# PPIL1 (Peptidyl-prolyl cis-trans isomerase) in Sus scrofa [A0A287AFF5]

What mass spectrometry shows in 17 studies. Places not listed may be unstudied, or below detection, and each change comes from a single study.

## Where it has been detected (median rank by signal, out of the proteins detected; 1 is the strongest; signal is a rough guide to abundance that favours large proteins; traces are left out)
  granulosa cells	rank 750 of 4300 (1 study)
  pancreatic ductal organoids	rank 1500 of 8300 (1 study)
  pancreas	rank 1600 of 6500 (2 studies, 1100 to 2000)
  liver	rank 1600 of 5600 (1 study)
  lung	rank 1500 of 4600 (1 study)
  endometrium	rank 1700 of 5100 (1 study)
  lung	rank 1500 of 4200 (2 studies, 1500 to 1600)
  longissimus dorsi muscle	rank 1700 of 5100 (1 study)
  lung lower lobe	rank 1500 of 3200 (1 study)
  distal colon	rank 1600 of 3200 (1 study)
  lung upper lobe	rank 1700 of 2900 (1 study)
  heart left ventricle	rank 1900 of 3500 (1 study)
  caudate nucleus	rank 2400 of 5100 (1 study)
  peripheral blood mononuclear cells	rank 1900 of 2800 (1 study)
  cecum	rank 2100 of 3500 (1 study)
  proximal colon	rank 2200 of 3500 (1 study)
  pituitary gland	rank 3200 of 6400 (1 study)
  anterior pituitary cells	rank 3500 of 6400 (1 study)

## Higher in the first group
  6 months vs 0 months old, small-body Lijiang pigs [longissimus dorsi muscle of small-body Lijiang pigs]: 1.6-fold (n=3)